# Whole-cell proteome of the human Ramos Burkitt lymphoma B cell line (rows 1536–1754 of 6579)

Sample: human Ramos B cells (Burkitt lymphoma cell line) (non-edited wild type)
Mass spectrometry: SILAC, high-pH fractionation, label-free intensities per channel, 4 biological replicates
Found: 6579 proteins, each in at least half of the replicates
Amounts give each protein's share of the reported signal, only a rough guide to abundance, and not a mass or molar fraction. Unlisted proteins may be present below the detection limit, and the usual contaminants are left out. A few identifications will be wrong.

MAPRE2: 84 ppm; SH3BP1: 84 ppm; SKIC3: 84 ppm; GABARAPL2: 84 ppm; TYMS: 84 ppm; CORO1B: 84 ppm; EFL1: 83 ppm; CDK5RAP3: 83 ppm; PPA2: 83 ppm; SCAMP3: 83 ppm; PCNP: 83 ppm; MTOR: 83 ppm; SART1: 83 ppm; CHAMP1: 83 ppm; DDX56: 83 ppm; COG3: 83 ppm; MESD: 83 ppm; SF3B5: 82 ppm; ERCC6L: 82 ppm; ARFGAP2: 82 ppm; PRKACB: 82 ppm; RPRD2: 82 ppm; WAS: 82 ppm; YLPM1: 82 ppm.
EFHD2: 82 ppm; APOBEC3G: 82 ppm; FAF1: 81 ppm; ACSL1: 81 ppm; NFKB1: 81 ppm; MEF2B: 81 ppm; IFI30: 81 ppm; GYG1: 81 ppm; FAM98B: 81 ppm; SAP18: 81 ppm; DFFA: 81 ppm; RAB8A: 81 ppm; THYN1: 81 ppm; DCUN1D1: 81 ppm; FAM98A: 80 ppm; PPP2R5D: 80 ppm; DDX47: 80 ppm; GLG1: 80 ppm; UTP14A: 80 ppm; LYPLA2: 80 ppm; NDUFV2: 80 ppm; CC2D1A: 80 ppm; CIAPIN1: 80 ppm; YARS2: 80 ppm.
HNRNPH2: 80 ppm; MVD: 79 ppm; MRPS9: 79 ppm; LIG1: 79 ppm; MRPS7: 79 ppm; BCAS2: 79 ppm; LSG1: 79 ppm; KPNA4: 79 ppm; DNAJC11: 79 ppm; WBP11: 79 ppm; CLASP2: 79 ppm; EBNA1BP2: 78 ppm; CCDC124: 78 ppm; GRIPAP1: 78 ppm; ZFR: 78 ppm; STAG2: 78 ppm; AP3M1: 78 ppm; PSME4: 78 ppm; FAM120A: 78 ppm; COPS8: 78 ppm; TRIP13: 78 ppm; EIF2AK2: 77 ppm; GRAP/GRAPL: 77 ppm; JPT1: 77 ppm.
DDX50: 77 ppm; GIT2: 77 ppm; SRRM1: 77 ppm; MEMO1: 77 ppm; PARN: 77 ppm; PRKAR2A: 76 ppm; KIFC1: 76 ppm; MYCBP: 76 ppm; DNAJC9: 76 ppm; EXOSC10: 76 ppm; EPB41: 76 ppm; RASAL3: 76 ppm; PBK: 76 ppm; PRRC1: 76 ppm; PHF6: 76 ppm; KNTC1: 75 ppm; NOC4L: 75 ppm; AK3: 75 ppm; ZCCHC8: 75 ppm; ZNF638: 75 ppm; ALDH3A2: 74 ppm; MRPS35: 74 ppm; DNAAF5: 74 ppm; HLA-DRB1: 74 ppm.
NT5C2: 74 ppm; RPL29: 74 ppm; BCAP31: 74 ppm; POLR3A: 74 ppm; AKAP13: 74 ppm; GMFB: 74 ppm; BID: 74 ppm; STAMBP: 74 ppm; TMA16: 74 ppm; UROD: 74 ppm; RPE: 74 ppm; RAD21: 74 ppm; USP13: 74 ppm; ACBD3: 74 ppm; CSTF1: 74 ppm; ZPR1: 74 ppm; UHRF1: 73 ppm; RAB35: 73 ppm; LAMP1: 73 ppm; GNB1: 73 ppm; NUFIP2: 73 ppm; MCMBP: 73 ppm; KIF4A: 73 ppm; PREB: 73 ppm.
IVD: 73 ppm; DDX24: 73 ppm; PEA15: 73 ppm; PTK2B: 73 ppm; ITGB1: 73 ppm; TXLNA: 73 ppm; FAM136A: 73 ppm; BRD4: 73 ppm; STAT1: 73 ppm; AFG2A: 73 ppm; UFD1: 72 ppm; NOB1: 72 ppm; HP1BP3: 72 ppm; DIMT1: 72 ppm; AQR: 72 ppm; RANBP3: 72 ppm; ABI1: 72 ppm; UFC1: 72 ppm; GAR1: 72 ppm; OTUD6B: 72 ppm; UBXN7: 72 ppm; PACSIN2: 72 ppm; ELP3: 72 ppm; COX7A2: 72 ppm.
PPP6C: 72 ppm; TACO1: 72 ppm; PALS2: 72 ppm; SMARCE1: 72 ppm; BAG2: 72 ppm; SEC23A: 72 ppm; PPP6R1: 72 ppm; UBE3A: 71 ppm; CTSS: 71 ppm; WAPL: 71 ppm; RAB21: 71 ppm; TBK1: 71 ppm; IK: 71 ppm; TMEM33: 71 ppm; RAP1B/RAP1BL: 71 ppm; AKAP9: 71 ppm; PCF11: 71 ppm; MCFD2: 71 ppm; RBM10: 71 ppm; NIF3L1: 71 ppm; SCAMP1: 71 ppm; SLC1A4: 71 ppm; HTATSF1: 71 ppm; DYNLRB1: 71 ppm.
TPM4: 71 ppm; YKT6: 71 ppm; TIMM13: 71 ppm; NUP37: 71 ppm; ANKHD1: 70 ppm; ISOC1: 70 ppm; CNPY2: 70 ppm; HIBCH: 70 ppm; SF3B6: 70 ppm; PMM2: 70 ppm; NDUFB3: 70 ppm; AAAS: 70 ppm; HMBS: 70 ppm; YME1L1: 70 ppm; TARS2: 70 ppm; MAN2B1: 70 ppm; RASAL1: 70 ppm; DDI2: 70 ppm; GIGYF2: 69 ppm; MRPL46: 69 ppm; EEA1: 69 ppm; UQCRQ: 69 ppm; ATL3: 69 ppm; CDK5: 69 ppm.
ICAM1: 69 ppm; OSGEP: 69 ppm; ATOX1: 69 ppm; IL16: 69 ppm; AKR1C1: 69 ppm; CWF19L1: 68 ppm; PPFIBP2: 68 ppm; NIPBL: 68 ppm; ATP1A3: 68 ppm; RBM27: 68 ppm; HYPK: 68 ppm; NDUFB5: 68 ppm; FXR2: 68 ppm; RDH11: 68 ppm; RBM3: 68 ppm; BSG: 68 ppm; ANKRD28: 68 ppm; NOP10: 68 ppm; THOC6: 68 ppm; RABGEF1: 68 ppm; GLRX5: 67 ppm; WDR82: 67 ppm; SH3BGRL3: 67 ppm; CKMT1A: 67 ppm.
COX6C: 67 ppm; ENSA: 67 ppm; NCBP2: 67 ppm.